CDAN1 (Codanin-1) in Homo sapiens

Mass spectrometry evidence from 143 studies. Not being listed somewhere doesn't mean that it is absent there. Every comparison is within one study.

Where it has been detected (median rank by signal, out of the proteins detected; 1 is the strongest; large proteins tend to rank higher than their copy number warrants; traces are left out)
• valve interstitial cells: no. 1700 of 7600 (1 study)
• decidua: no. 1100 of 1900 (1 study)
• chorionic villi: no. 1000 of 1500 (1 study)
• HEK293 Flp-In cells: no. 3000 of 8400 (1 study)
• KBM-7 cells: no. 2900 of 7500 (1 study)
• K562 cells: no. 3000 of 7100 (13 studies, middle half 2400 to 3700)
• NALM-6 cells: no. 3400 of 8100 (1 study)
• LPS141 cells: no. 3500 of 8200 (1 study)
• 2-cell embryo: no. 3000 of 6100 (1 study)
• germinal vesicle oocytes: no. 3000 of 6000 (1 study)
• HL-60 cells: no. 3000 of 5500 (2 studies, 2700 to 3200)
• A431 cells: no. 3700 of 7900 (1 study)
• THP-1 cells: no. 3200 of 6000 (3 studies, 2500 to 4100)
• NCI-H1975 cells: no. 3800 of 7900 (1 study)
• HMy2.C1R cells: no. 3700 of 7700 (1 study)
• OCI-Ly1 cells: no. 3800 of 7900 (1 study)
• RC-K8 cells: no. 3800 of 7800 (1 study)
• sperm: no. 3600 of 6800 (2 studies, 2500 to 4600)
• Kasumi-1 cells: no. 2900 of 4500 (3 studies, 2100 to 3500)
• Jurkat cells: no. 3800 of 7500 (7 studies, 2100 to 5500)
• LNCaP cells: no. 4200 of 8800 (1 study)
• GP2d cells: no. 3600 of 6200 (1 study)
• ovarian tumor: no. 3900 of 7300 (1 study)
• cholangiocytes: no. 4000 of 7500 (1 study)
• 22Rv1 cells: no. 4000 of 7300 (1 study)
• Caco-2 cells: no. 3800 of 6800 (3 studies, 3000 to 4200)
• U937 cells: no. 3600 of 5800 (3 studies, 3300 to 4600)
• PL-21 cells: no. 3500 of 5700 (1 study)
• EOL-1 cells: no. 3600 of 5900 (1 study)
• induced pluripotent stem cells: no. 4200 of 8000 (2 studies, 3300 to 5100)
• AGS cells: no. 3400 of 5200 (2 studies, 3200 to 3600)
• OCI-AML5 cells: no. 3600 of 5900 (1 study)
• AML cells: no. 3600 of 5700 (1 study)
• RKO cells: no. 4000 of 7100 (4 studies, 1300 to 4700)
• Mono-Mac-6 cells: no. 3700 of 6000 (1 study)
• MCF7 cells: no. 4300 of 7900 (2 studies, 3800 to 4800)
• SK-MEL-2 cells: no. 3900 of 6600 (1 study)
• UT-7 cells: no. 3700 of 5900 (1 study)
• SK-MEL-147 cells: no. 4300 of 8000 (1 study)
• Caco-2 cells (Homo sapiens with Severe acute respiratory syndrome coronavirus 2): no. 4200 of 7400 (1 study)
• LS180 cells: no. 5100 of 11000 (1 study)
• GSC456 glioblastoma stem cells: no. 4100 of 7000 (1 study)
• MM6 cells: no. 3800 of 5900 (1 study)
• HEL92.1.7 cells: no. 3800 of 5800 (1 study)
• NCI-H2030 cells: no. 4000 of 6200 (1 study)
• ME-1 cells: no. 3900 of 5800 (1 study)
• DAOY cells: no. 4300 of 7000 (1 study)
• SKM-1 cells: no. 4000 of 6000 (1 study)
• HAP1 cells: no. 5000 of 9000 (2 studies)
• BLM cells: no. 4600 of 7700 (1 study)
• T47D cells: no. 4200 of 6200 (2 studies, 3600 to 4700)
• OCI-AML3 cells: no. 4100 of 6000 (1 study)
• prostate cancer cells: no. 5200 of 9600 (1 study)
• lymphoma cell lines: no. 5100 of 9100 (1 study)
• NCI-H929 cells: no. 4900 of 8500 (1 study)
• synovial fibroblasts: no. 4100 of 6000 (1 study)
• HEK293 cells: no. 4700 of 7700 (9 studies, middle half 3500 to 4800)
• liver sinusoidal endothelial cells: no. 4400 of 6800 (1 study)
• OECM-1 cells: no. 4400 of 6700 (1 study)
• Ramos cells: no. 4400 of 6800 (1 study)
• KG-1a cells: no. 4200 of 6000 (1 study)
• organotypic epidermis: no. 4400 of 6700 (1 study)
• SUM159PT cells: no. 4400 of 6400 (1 study)
• SEM cells: no. 5000 of 8100 (1 study)
• glioblastoma cells: no. 4700 of 7200 (1 study)
• MDA-MB-468 cells: no. 4500 of 6700 (3 studies, 3900 to 5200)
• 293T cells (Homo sapiens with Severe acute respiratory syndrome coronavirus 2): no. 4800 of 7600 (1 study)
• PANC-1 cells: no. 5000 of 8200 (2 studies, 5000 to 5100)
• PC-3 cells: no. 4700 of 7200 (4 studies, 3500 to 5000)
• U2OS cells: no. 5200 of 8700 (3 studies, 5200 to 6100)
• 293T cells: no. 4800 of 7600 (1 study)
• cultured cancer cells: no. 5100 of 8300 (1 study)
• MM.1S cells: no. 5100 of 8300 (1 study)
• HFFF2 cells: no. 4600 of 6700 (1 study)
• Huh7 cells: no. 5500 of 9800 (3 studies, 5200 to 5800)
• HCT116 cells: no. 5300 of 8800 (4 studies, 3100 to 5800)
• SK-MEL-28 cells: no. 5900 of 11000 (1 study)
• SH-SY5Y cells: no. 5200 of 8400 (3 studies, 5000 to 6200)
• HT-1080 cells: no. 5400 of 8900 (1 study)
• T-ALL cells: no. 5000 of 7500 (1 study)
• 1321N1 cells: no. 6000 of 11000 (1 study)
• MDA-MB-231 cells: no. 5200 of 7900 (2 studies, 4300 to 6200)
• A2780 cells: no. 5100 of 7300 (1 study)
• HT-29 cells: no. 5400 of 8300 (2 studies, 4500 to 6200)
• HaCaT cells: no. 5600 of 9000 (2 studies)
• A375 cells: no. 5500 of 8500 (2 studies, 5100 to 5900)
• Huh7 cells (Homo sapiens with Severe acute respiratory syndrome coronavirus 2): no. 5200 of 7600 (1 study)
• HepG2 cells: no. 5400 of 8200 (6 studies, 1400 to 5700)
• trophectoderm-like cells: no. 5600 of 8600 (1 study)
• MD55A3 cells: no. 5300 of 7700 (1 study)
• T-REx-293 cells: no. 5800 of 8900 (1 study)
• D283 Med cells: no. 6000 of 9600 (1 study)
• MV4-11 cells: no. 5600 of 8400 (2 studies, 4900 to 6300)
• HEK293T cells: no. 5400 of 7800 (7 studies, 4200 to 6000)
• MEL202 R625G-DEG cells: no. 5500 of 7900 (1 study)
• Flp-In T-REx 293 cells: no. 5800 of 8300 (1 study)
• JJN-3 cells: no. 5800 of 8400 (1 study)
• kidney tubular epithelial cells: no. 6400 of 9200 (1 study)

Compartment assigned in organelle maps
• nuclear body: HEK293 cells
• cytosol: SGBS preadipocytes

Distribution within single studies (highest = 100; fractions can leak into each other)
• Kasumi-2 cells 100, PEER cells 96, CCRF-CEM cells 86, REH cells 86, down to P12-ICHIKAWA cells 40
• K562 cells 100, Jurkat cells 70, NCI-H2030 cells 58, LPS141 cells 50, down to BLM cells 24
• MOLM-16 cells 100, K562 cells 48, NOMO-1 cells 33

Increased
• adrenal gland tissue from children; adrenocortical tumour vs normal adrenal tissue: 1.8× (n=32)
• embryoid bodies differentiated from human HS980 embryonic stem cells vs human HS980 embryonic stem cells; embryoid body differentiation vs undifferentiated stem cells: 1.3× (n=3)
• human HCT116 cells with auxin-inducible degron-tagged UPF1; auxin-induced UPF1 depletion (12 h) vs DMSO: 1.6× (n=3)
• human HCT116 cells with auxin-inducible degron-tagged UPF1; auxin-induced UPF1 depletion (15 h) vs DMSO: 1.7× (n=5)
• human HCT116 cells with auxin-inducible degron-tagged UPF1; auxin-induced UPF1 depletion (18 h) vs DMSO: 1.8× (n=5)
• human HCT116 cells with auxin-inducible degron-tagged UPF1; auxin-induced UPF1 depletion (24 h) vs DMSO: 2.2× (n=4)
• human HEK293T cells; chronic heat stress 39 °C for 4 days vs 37 °C, Hsp90α knockout: 1.5× (n=3)
• H9 human embryonic stem cells differentiating into induced neurons by NGN2 induction; day 2 vs day 0 of neuronal differentiation: 1.5× (n=2)
• H9 human embryonic stem cells differentiating into induced neurons by NGN2 induction; day 4 vs day 0 of neuronal differentiation: 1.5× (n=2)
• H9 human embryonic stem cells differentiating into induced neurons by NGN2 induction; day 6 vs day 0 of neuronal differentiation: 1.5× (n=2)
• H9 human embryonic stem cells differentiating into induced neurons by NGN2 induction; day 8 vs day 0 of neuronal differentiation: 2.5× (n=2); this study has 2 more such comparisons
• human induced pluripotent stem cells differentiated into keratinocytes in culture; day 17 of differentiation vs day 0: 1.6× (n=5)
• human OCI-Ly8 diffuse large B cell lymphoma cells; DOT1L inhibitor plus EZH2 inhibitor vs DMSO: 1.6× (n=4)
• human PC3 prostate cancer cells vs human RWPE-1 benign prostate epithelial cells; PC3 prostate cancer cells vs benign RWPE-1 cells, both in MEM: 2.5× (n=3)
• human induced pluripotent stem cell-derived retinal pigment epithelium monolayers; 48 h after enzymatic dissociation vs undissociated monolayer: 1.3× (n=3)
• in vitro differentiated human SGBS adipocytes; 10 µM TBBPS vs DMSO (8 days): 1.6× (n=4)
• in vitro differentiated human SGBS adipocytes; 10 µM TCBPA vs DMSO (8 days): 1.5× (n=4)

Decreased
• human HEK293 wild-type cells; hypoxia (1% O2, 1 week) vs normoxia (21% O2): 1.7× (n=3)
• human HT29 colorectal cancer cells; PHD2 and GSTP1 double knockout vs control: 1.5× (n=3)
• proliferative early-passage human IMR90 lung fibroblasts; Inflachromene (5 days) vs untreated: 1.6× (n=3)
• proliferative early-passage human IMR90 lung fibroblasts; DMAG-17 (3 days) vs untreated: 1.9× (n=3)
• human induced pluripotent stem cells 201B7 vs human dermal fibroblasts HDF1388 in culture; iPSC 201B7 vs parental dermal fibroblasts: 3.1× (n=3)
• human KOLF2.1J iPSCs differentiated into neurons in culture; day 7 of neuronal differentiation vs undifferentiated iPSCs: 1.5× (n=5)
• human KOLF2.1J iPSCs differentiated into neurons in culture; day 10 of neuronal differentiation vs undifferentiated iPSCs: 1.7× (n=5)
• human KOLF2.1J iPSCs differentiated into neurons in culture; day 14 of neuronal differentiation vs undifferentiated iPSCs: 2.3× (n=5)
• human KOLF2.1J iPSCs differentiated into neurons in culture; day 21 of neuronal differentiation vs undifferentiated iPSCs: 2.7× (n=5)
• human KOLF2.1J iPSCs differentiated into neurons in culture; day 28 of neuronal differentiation vs undifferentiated iPSCs: 3.8× (n=5)
• human MCF7 breast cancer cells; tamoxifen-resistant (TAMR) vs parental, both serum-starved and unstimulated: 1.6× (n=3)
• human MCF7 breast cancer cells; tamoxifen-resistant (TAMR) cells with 4-hydroxytamoxifen vs parental cells in normal medium: 1.8× (n=3)
• human MDA-MB-231 triple-negative breast cancer cells; radioresistant vs parental (radiosensitive): 3.8× (n=3)
• human THP-1 cells; Semliki Forest virus infection vs mock: 1.5× (n=4)
• PMA-differentiated human THP-1 macrophages vs human THP-1 cells; PMA-differentiated M0 macrophages vs undifferentiated THP-1 monocytes: 2.1× (n=3)

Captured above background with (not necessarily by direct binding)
• anti-EZH2 pull-downs from human DIPG007 diffuse midline glioma cells vs anti-IgG control pull-downs from human DIPG007 diffuse midline glioma cells; EZH2 pull-down vs IgG control: quantified only in EZH2 IP (n=3)
• GFP-Trap pull-downs from human HEK293 cells overexpressing EGFP-tagged constructs; EGFP-MAST1 truncation mast27 pull-down vs EGFP alone: 8.5× (n=3)
• GFP-Trap pull-downs from human HEK293 cells overexpressing EGFP-tagged constructs; EGFP-MAST1 truncation mast116 pull-down vs EGFP alone: 13× (n=3)
• GFP-Trap pull-downs from human HEK293 cells overexpressing EGFP-tagged constructs; EGFP-MAST1 truncation mast168 pull-down vs EGFP alone: 16× (n=3)

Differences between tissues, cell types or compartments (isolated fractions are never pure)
• Homo sapiens CD4+ T cells; nucleus vs cytosol, resting cells: 2.9× lower (n=3)
• Homo sapiens CD4+ T cells; membrane/organelle fraction vs cytosol, resting cells: 2.2× lower (n=3)

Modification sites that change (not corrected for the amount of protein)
• S277 phosphorylation (Q8IWY9): human BT-474 cells; 10% serum (10 min) vs untreated: 5× higher (n=4)
• S277 phosphorylation (Q8IWY9): human cardiac myocytes (HCM) in culture; 10% serum (10 min) vs untreated: 2.5× higher (n=4)
• S277 phosphorylation (Q8IWY9): human RPE-1 retinal pigment epithelial cells; kinase-dead DYRK1A(K188R)-SFB vs wild-type DYRK1A-SFB overexpression: 1.3× higher (n=4)
• S285 phosphorylation (Q8IWY9): human HaCaT cells; 10% serum (10 min) vs untreated: 40× higher (n=4)
• S285 phosphorylation (Q8IWY9): human hepatocellular carcinoma cells, phosphopeptide-enriched; glucagon vs vehicle: quantified only in glucagon (n=4)
• S285 phosphorylation (Q8IWY9): human MIA PaCa-2 cells; 10% serum (10 min) vs untreated: 2.9× higher (n=4)
• S285 phosphorylation (Q8IWY9): human RPE-1 retinal pigment epithelial cells; DYRK1A(WT)-SFB overexpression vs parental: 1.8× lower (n=4)
• S285 phosphorylation (Q8IWY9): human RPE-1 retinal pigment epithelial cells; kinase-dead DYRK1A(K188R)-SFB vs wild-type DYRK1A-SFB overexpression: 1.9× higher (n=4)
• S93 phosphorylation (Q8IWY9): human HaCaT cells; 10% serum (10 min) vs untreated: 10× higher (n=4)
• S93 phosphorylation (Q8IWY9): human ML-1 cells; 10% serum (10 min) vs untreated: 2.4× higher (n=4)
• T71 phosphorylation (Q8IWY9): human HCT116 cells; Salmonella infection (30 min) vs uninfected: 1.6× lower (n=3)
• T71 phosphorylation (Q8IWY9): human HCT116 cells; Salmonella infection (2 h) vs uninfected: 2.2× lower (n=3)
• T71 phosphorylation (Q8IWY9): human PANC-1 pancreatic carcinoma cells; vvDD-IL2 vaccinia virus infection vs mock: 1.4× lower (n=4)
• T71 phosphorylation (Q8IWY9): human RPE-1 retinal pigment epithelial cells; DYRK1A(WT)-SFB overexpression vs parental: 2.9× lower (n=4)
• T71 phosphorylation (Q8IWY9): human RPE-1 retinal pigment epithelial cells; kinase-dead DYRK1A(K188R)-SFB vs wild-type DYRK1A-SFB overexpression: 3.1× higher (n=4)